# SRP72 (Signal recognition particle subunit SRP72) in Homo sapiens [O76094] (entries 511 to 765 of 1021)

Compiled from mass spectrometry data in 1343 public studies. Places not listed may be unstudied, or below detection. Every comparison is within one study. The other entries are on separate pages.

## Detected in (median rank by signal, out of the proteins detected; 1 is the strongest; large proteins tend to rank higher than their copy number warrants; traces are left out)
- teratoma — no. 1100 of 3400 (1 study)
- HEK293 Flp-In cells — no. 1700 of 8400 (1 study)
- UPMM2 cells — no. 1000 of 3000 (1 study)
- iPSC-derived midbrain progenitor cells — no. 1500 of 6700 (1 study)
- pluripotent stem cells — no. 1400 of 5600 (1 study)
- skin organoid epidermis — no. 1600 of 7100 (1 study)
- monocyte-derived mature dendritic cells (Homo sapiens with Human alphaherpesvirus 1) — no. 1200 of 3900 (1 study)
- activated CD4+ T cells — no. 1100 of 3400 (1 study)
- Capan-2 cells — no. 930 of 2400 (3 studies, 680 to 990)
- neuroepithelial stem cells — no. 1100 of 3200 (1 study)
- low-density neutrophils — no. 1100 of 3200 (1 study)
- HFE cells — no. 780 of 1700 (1 study)
- medulloblastoma — no. 1700 of 7700 (2 studies, 1300 to 2100)
- iPSC-derived microglia — no. 1600 of 6700 (2 studies, 840 to 2300)
- AML cells — no. 1500 of 6000 (3 studies, 1100 to 2000)
- HGEK-16 gingival keratinocytes (Homo sapiens with Aggregatibacter aphrophilus with Aggregatibacter actinomycetemcomitans) — no. 1100 of 3300 (1 study)
- hESC-derived organoids — no. 1600 of 7200 (1 study)
- intermediate monocytes — no. 1200 of 4100 (1 study)
- circulating osteoprogenitor cells — no. 1000 of 2900 (1 study)
- aortic smooth muscle cells — no. 1400 of 5300 (1 study)
- RMG-1 cells — no. 970 of 2500 (1 study)
- NCI-H2030 cells — no. 1400 of 5600 (2 studies, 1100 to 1800)
- exocrine pancreas parenchyma — no. 960 of 2500 (1 study)
- HBLAK cells — no. 950 of 2400 (1 study)
- CFPAC-1 cells — no. 910 of 2200 (2 studies, 850 to 960)
- monocyte-derived mature dendritic cells — no. 1200 of 3900 (1 study)
- monocyte-derived macrophages — no. 1400 of 5000 (8 studies, middle half 1200 to 2100)
- AC16 cells — no. 1600 of 6500 (2 studies)
- DAOY cells — no. 1500 of 5900 (2 studies, 1400 to 1600)
- keratinocytes — no. 1300 of 4100 (6 studies, 480 to 1900)
- embryo — no. 680 of 1200 (1 study)
- iPSC-derived neurons — no. 1600 of 6800 (6 studies, 840 to 1900)
- mature monocyte-derived dendritic cells (Homo sapiens with human herpesvirus 1) — no. 1200 of 3800 (1 study)
- stratum corneum — no. 1200 of 3500 (1 study)
- epithelial cells — no. 1100 of 2900 (1 study)
- A2780 cells — no. 1600 of 6100 (4 studies, 550 to 2000)
- colorectal tumor — no. 1300 of 4000 (5 studies, 1000 to 2000)
- B-ALL cells — no. 850 of 1800 (1 study)
- PL45 cells — no. 990 of 2500 (1 study)
- ChiPS4 cells — no. 1200 of 3900 (1 study)
- trophoblast stem cells — no. 1400 of 5200 (2 studies, 1200 to 1700)
- cerebral cortex — no. 1600 of 6200 (2 studies)
- CD8+ T cells — no. 1000 of 2600 (3 studies, 960 to 1200)
- CHLA-266 cells — no. 1100 of 2700 (1 study)
- pluripotent stem cell-derived neurons — no. 1300 of 4100 (1 study)
- HPDE cells — no. 1000 of 2500 (1 study)
- NIH:OVCAR-3 cells — no. 1400 of 4900 (1 study)
- Hs 766T cells — no. 990 of 2400 (2 studies, 940 to 1000)
- 92-1 cells — no. 1100 of 2900 (1 study)
- myospheres — no. 1000 of 2500 (1 study)
- brain microvascular endothelial cells — no. 1400 of 4900 (5 studies, 1000 to 1500)
- NCI-H838 cells — no. 1100 of 3100 (1 study)
- bone marrow mesenchymal stromal cells — no. 1400 of 4800 (2 studies, 890 to 1900)
- iPSC-derived cortical neurons — no. 1500 of 5500 (2 studies, 1100 to 1900)
- LPS141 cells — no. 1700 of 6600 (1 study)
- prefrontal cortex — no. 1900 of 8500 (1 study)
- ovarian carcinoma — no. 1400 of 4400 (1 study)
- HMEC-1 cells — no. 1200 of 3300 (1 study)
- mature monocyte-derived dendritic cells — no. 1300 of 3800 (1 study)
- adrenal gland — no. 1600 of 6300 (3 studies, 1300 to 2000)
- breast tumor — no. 1200 of 3700 (6 studies, 770 to 2100)
- B cells — no. 1100 of 2900 (3 studies, 1000 to 1400)
- EBC-1 cells — no. 1700 of 7100 (1 study)
- umbilical cord blood — no. 970 of 2200 (1 study)
- A375R cells — no. 1600 of 5600 (1 study)
- hippocampal graft (Homo sapiens with Mus musculus) — no. 1800 of 7600 (1 study)
- lung — no. 1400 of 4700 (7 studies, 680 to 2900)
- esophagus — no. 1200 of 3400 (5 studies, 810 to 2000)
- THP-1 cells (Homo sapiens with Mycobacterium marinum) — no. 1200 of 3100 (1 study)
- 2102Ep cells — no. 1200 of 3200 (1 study)
- monocyte-derived mature dendritic cells (Homo sapiens with Human alphaherpesvirus 2) — no. 1300 of 3900 (1 study)
- ECRF24 cells — no. 1200 of 3300 (1 study)
- MUTZ-3 cells — no. 1400 of 4200 (1 study)
- cultured adipocytes — no. 1600 of 6000 (1 study)
- CaOV3 cells — no. 1500 of 5000 (1 study)
- IGROV1 cells — no. 1500 of 5200 (1 study)
- SU-DIPGXIII cells — no. 1100 of 2600 (1 study)
- SUIT-2 cells — no. 1000 of 2300 (2 studies, 890 to 1200)
- conventional CD4+ T cells — no. 1200 of 3000 (1 study)
- iPSC-derived neural stem cells (Homo sapiens with Dengue virus) — no. 830 of 1500 (1 study)
- HD-MB03 cells — no. 1400 of 4300 (2 studies, 1200 to 1600)
- limbal epithelial stem cells — no. 1400 of 4100 (1 study)
- HSMM-C3 cells — no. 1400 of 4100 (1 study)
- pancreatic tumor epithelium — no. 1200 of 3200 (1 study)
- AMO-1 cells — no. 1400 of 3900 (2 studies, 1100 to 1600)
- PEO1 cells — no. 1700 of 6300 (1 study)
- IMR-32 cells — no. 1200 of 3200 (1 study)
- bile duct — no. 1500 of 4600 (1 study)
- primary hepatocytes — no. 1600 of 5400 (2 studies, 1000 to 2100)
- kidney organoids — no. 1300 of 3800 (2 studies, 920 to 1800)
- endometrium — no. 1400 of 4000 (1 study)
- pancreatic stellate cells — no. 1400 of 4200 (1 study)
- KGN cells — no. 1400 of 4100 (3 studies, 1100 to 1800)
- neural stem cells — no. 2000 of 8400 (2 studies, 1800 to 2200)
- liver — no. 1500 of 4800 (17 studies, middle half 1300 to 1900)
- iPSC-derived astrocytes — no. 1800 of 6800 (4 studies, 970 to 4500)
- prostate cancer organoids — no. 1800 of 7100 (1 study)
- Caki-1 cells — no. 1000 of 2200 (3 studies, 560 to 1400)
- cardiac fibroblasts — no. 1200 of 3200 (2 studies, 920 to 1600)
- frontal lobe — no. 1200 of 3000 (1 study)
- neutrophils — no. 1400 of 4100 (2 studies, 170 to 2700)
- menstrual blood-derived mesenchymal stem cells — no. 790 of 1300 (1 study)
- hepatocytes — no. 1300 of 3500 (7 studies, 1100 to 1800)
- bone marrow reticulocytes — no. 930 of 1700 (1 study)
- cardiac endothelial cells — no. 2100 of 8400 (1 study)
- induced hepatocytes — no. 1700 of 5900 (1 study)
- 1411H cells — no. 1000 of 2100 (1 study)
- OE33 cells — no. 1500 of 4600 (2 studies, 1300 to 1800)
- MDA-MB-415 cells — no. 1400 of 4000 (1 study)
- regulatory T cells — no. 1300 of 3100 (1 study)
- maternal-fetal contact region — no. 790 of 1200 (1 study)
- placenta — no. 1000 of 2100 (2 studies, 850 to 1200)
- CHP-212 cells — no. 990 of 1900 (1 study)
- colon mucosa — no. 1400 of 3700 (4 studies, 1200 to 1400)
- brain endothelial cells — no. 2100 of 8500 (1 study)
- iPSC-derived podocytes — no. 1300 of 3400 (1 study)
- meningioma — no. 1100 of 2100 (1 study)
- lung endothelial cells — no. 2100 of 8500 (1 study)
- C-33 A cells — no. 860 of 1400 (1 study)
- jejunal enteroids — no. 1900 of 6700 (1 study)
- paraganglioma — no. 1400 of 3500 (1 study)
- OV231 cells — no. 2000 of 7200 (1 study)
- medulloblastoma tumor — no. 2100 of 8300 (1 study)
- brain — no. 1800 of 5700 (2 studies, 1000 to 2500)
- hepatocyte spheroids — no. 1300 of 3200 (3 studies, 1100 to 1300)
- rectal cancer — no. 1500 of 4000 (1 study)
- HCA2 fibroblasts — no. 1000 of 2000 (1 study)
- differentiated neurons — no. 1300 of 3200 (1 study)
- diffuse intrinsic pontine glioma cells — no. 1400 of 3300 (1 study)
- H1975 cells — no. 1300 of 3000 (1 study)
- PANC-1 and stellate cell co-culture — no. 1100 of 2200 (1 study)
- metastatic tumor — no. 1100 of 2100 (1 study)
- MNT-1 cells — no. 1800 of 5800 (2 studies, 1100 to 2600)
- endometrial stromal cells — no. 850 of 1300 (1 study)
- ES-2 cells — no. 1700 of 4800 (1 study)
- monocytes — no. 1300 of 2900 (4 studies, 870 to 1500)
- pancreatic cancer cell lines — no. 1400 of 3500 (1 study)
- CD3+ T cells — no. 1300 of 3100 (1 study)
- nasal epithelium ALI culture (Homo sapiens with Severe acute respiratory syndrome coronavirus 2) — no. 1600 of 4300 (1 study)
- tonsil — no. 1500 of 3600 (2 studies, 1300 to 1600)
- spleen — no. 1400 of 3200 (1 study)
- Huh7 xenograft tumor (Homo sapiens with Mus musculus) — no. 1600 of 4400 (1 study)
- RH36 cells — no. 1600 of 4300 (1 study)
- kidney endothelial cells — no. 2300 of 8500 (1 study)
- H1688 cells — no. 1100 of 2200 (1 study)
- iPSC-derived neural stem cells (Homo sapiens with Zika virus) — no. 950 of 1500 (1 study)
- ascending colon — no. 1200 of 2300 (1 study)
- pancreatic duct-like organoids — no. 1800 of 5200 (2 studies, 760 to 2800)
- nasal epithelium ALI culture — no. 1600 of 4300 (1 study)
- MO3.13 cells — no. 1100 of 2000 (3 studies, 930 to 1200)
- liver metastasis — no. 2100 of 7000 (1 study)
- induced regulatory T cells — no. 1500 of 3500 (1 study)
- intrahepatic cholangiocarcinoma cell lines — no. 1300 of 2700 (1 study)
- myocardium — no. 1900 of 6000 (1 study)
- endothelial colony forming cells — no. 2300 of 8300 (1 study)
- iPSC-derived cardiomyocytes — no. 1700 of 4600 (8 studies, middle half 1400 to 1900)
- tear fluid — no. 1400 of 3200 (2 studies, 1300 to 1600)
- macrophages — no. 1500 of 3600 (2 studies, 1000 to 2000)
- NLF cells — no. 1500 of 3600 (1 study)
- HCC827 cells — no. 1700 of 4500 (2 studies, 590 to 2800)
- liver endothelial cells — no. 2400 of 8400 (1 study)
- ileum — no. 1500 of 3500 (1 study)
- meninges — no. 1300 of 2400 (1 study)
- adipocytes — no. 1600 of 3700 (2 studies, 470 to 2700)
- NBL-S cells — no. 1600 of 3900 (1 study)
- lung airway cells — no. 1000 of 1500 (1 study)
- ventricular zone — no. 1300 of 2600 (1 study)
- dentate gyrus — no. 1800 of 4900 (1 study)
- amniotic fluid cells — no. 1400 of 2700 (1 study)
- blastocyst — no. 2000 of 5800 (1 study)
- blood outgrowth endothelial cells — no. 2400 of 8300 (1 study)
- placental villi (Homo sapiens with Zika virus) — no. 1500 of 3200 (1 study)
- astrocytes — no. 1800 of 4800 (2 studies, 1200 to 2500)
- 786-O cells — no. 1200 of 1900 (2 studies, 1100 to 1200)
- kidney tubulointerstitium — no. 2200 of 6800 (1 study)
- vertebra — no. 2000 of 5700 (1 study)
- AGS cells — no. 2000 of 5300 (3 studies, 1800 to 2100)
- iPSC-derived macrophages — no. 1800 of 4500 (4 studies, 1500 to 2100)
- uterine fluid — no. 1300 of 2400 (1 study)
- BxPC-3 cells — no. 1600 of 3300 (3 studies, 980 to 1600)
- BT40 cells — no. 1900 of 4600 (1 study)
- heart left ventricle — no. 2300 of 6800 (2 studies, 1700 to 2900)
- adrenal medulla — no. 1400 of 2400 (1 study)
- placental villi — no. 1600 of 3200 (1 study)
- HEL cells — no. 2100 of 5500 (1 study)
- HCT-15 cells — no. 2100 of 5900 (2 studies, 1200 to 3100)
- BeWo b30 cells — no. 1800 of 4000 (1 study)
- iPSC-derived midbrain dopaminergic neurons — no. 2300 of 6800 (2 studies, 2300 to 2400)
- epidermis of skin equivalent — no. 1700 of 3700 (1 study)
- pheochromocytoma cells — no. 1700 of 3600 (1 study)
- HepaRG cells — no. 1400 of 2300 (2 studies, 1100 to 1600)
- intestine — no. 1400 of 2600 (1 study)
- Huh-7 Lunet cells — no. 1500 of 2700 (1 study)
- left atrium — no. 2100 of 5300 (1 study)
- CD4+ CAR-T cells — no. 2000 of 5100 (1 study)
- tumor-associated macrophages — no. 2000 of 4700 (2 studies, 1400 to 2500)
- OMM2.3 cells — no. 1700 of 3300 (1 study)
- kidney — no. 1900 of 4200 (4 studies, 1500 to 2600)
- QH cells — no. 1700 of 3500 (1 study)
- epidermis — no. 1400 of 2200 (2 studies, 1200 to 1500)
- pelvis — no. 2100 of 5400 (1 study)
- thyroid gland — no. 1900 of 4100 (2 studies, 1400 to 2400)
- chronic lymphocytic leukemia cells — no. 1800 of 3800 (3 studies, 1100 to 2300)
- HSC-6 cells — no. 1700 of 3200 (1 study)
- urinary bladder — no. 2000 of 4600 (1 study)
- cortical neurons — no. 1400 of 2200 (1 study)
- HK-2 cells — no. 2000 of 4600 (2 studies, 1600 to 2500)
- right atrium — no. 2200 of 5200 (2 studies, 2100 to 2200)
- low-grade serous ovarian cancer cells — no. 1700 of 3400 (1 study)
- skin — no. 1800 of 3700 (7 studies, 1100 to 2500)
- lung adenocarcinoma cells — no. 2500 of 7100 (2 studies, 2300 to 2700)
- oral squamous cell carcinoma — no. 2000 of 4600 (1 study)
- SF188 cells — no. 1600 of 2800 (1 study)
- iris — no. 1600 of 2800 (1 study)
- 2-cell embryo — no. 2400 of 6100 (1 study)
- cortical plate — no. 1600 of 2600 (1 study)
- brown adipocytes — no. 1700 of 3100 (1 study)
- pancreatic ductal adenocarcinoma xenograft (Homo sapiens with Mus musculus) — no. 1600 of 2800 (1 study)
- frontal cortex — no. 2200 of 5100 (2 studies, 2200 to 2300)
- blood neutrophils — no. 1900 of 3900 (6 studies, 1100 to 2500)
- cardiac microtissue — no. 1800 of 3300 (1 study)
- cardiac organoids — no. 2300 of 5200 (2 studies, 2000 to 2600)
- middle temporal gyrus — no. 1800 of 3200 (1 study)
- sensorimotor cortex — no. 1800 of 3200 (1 study)
- anus — no. 1600 of 2600 (1 study)
- tumor interstitial fluid — no. 1500 of 2200 (1 study)
- glioblastoma tumor — no. 1800 of 3100 (1 study)
- colon goblet cells — no. 2700 of 6800 (1 study)
- skull — no. 2300 of 5100 (1 study)
- mitral valve — no. 1800 of 3000 (1 study)
- VL-17A cells — no. 2600 of 6100 (1 study)
- myotubes — no. 1600 of 2500 (3 studies, 1000 to 1700)
- dorsolateral prefrontal cortex — no. 1800 of 2800 (1 study)
- colorectal adenoma — no. 2400 of 5200 (2 studies, 2200 to 2500)
- thoracic aorta — no. 2700 of 6800 (1 study)
- visceral adipose tissue — no. 1600 of 2500 (1 study)
- HFF cells infected with parasites (Toxoplasma gondii with Homo sapiens) — no. 2100 of 4000 (1 study)
- olfactory mucosa — no. 2000 of 3300 (1 study)
- sperm — no. 2400 of 5000 (5 studies, 1400 to 3400)
- CuFi-5 cells — no. 2100 of 3700 (1 study)
- KURAMOCHI cells — no. 2400 of 5100 (1 study)
- germinal vesicle oocytes — no. 2700 of 6000 (1 study)
- kidney cortex — no. 2400 of 4600 (2 studies, 2100 to 2700)
- colon submucosa/wall — no. 1900 of 3000 (1 study)
- left ventricle — no. 2600 of 5600 (4 studies, 2000 to 3300)
- craniopharyngioma — no. 2200 of 3600 (1 study)
- heart — no. 1900 of 2800 (1 study)
- pelvis bone marrow — no. 2700 of 5500 (1 study)
- adipose tissue mast cells — no. 2000 of 3000 (1 study)
- stem cell-derived islets — no. 2600 of 4700 (1 study)
- temporal cortex — no. 2600 of 4800 (2 studies, 2500 to 2800)
- kidney tubules — no. 2700 of 5000 (1 study)
- hippocampus — no. 2700 of 4700 (2 studies, 1700 to 3600)
- olfactory bulb — no. 2300 of 3300 (1 study)
- skeletal muscle — no. 2700 of 4900 (2 studies, 2300 to 3200)